ZEAMMB73_Zm00001d012407 (Triose phosphate isomerase5) in Zea mays

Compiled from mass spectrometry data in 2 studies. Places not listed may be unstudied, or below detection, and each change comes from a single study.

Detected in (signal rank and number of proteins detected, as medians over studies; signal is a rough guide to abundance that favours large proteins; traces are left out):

embryo | rank 460 of 1700 (1 study)
root (Zea mays with Herbaspirillum seropedicae) | rank 430 of 1000 (1 study)
callus | rank 860 of 1400 (1 study)

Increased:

callus induced in culture from mature zygotic embryos of maize Tuxpeño VS-535 vs mature zygotic embryos of maize Tuxpeño VS-535 | callus induced from mature embryo (one month) vs mature embryo | 2.1x (n=3)

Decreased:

callus induced in culture from immature zygotic embryos of maize Tuxpeño VS-535 vs immature zygotic embryos of maize Tuxpeño VS-535 | callus induced from immature embryo (one month) vs immature embryo | 2x (n=3)
mature zygotic embryos of maize Tuxpeño VS-535 vs immature zygotic embryos of maize Tuxpeño VS-535 | mature embryo vs immature embryo | 1.9x (n=3)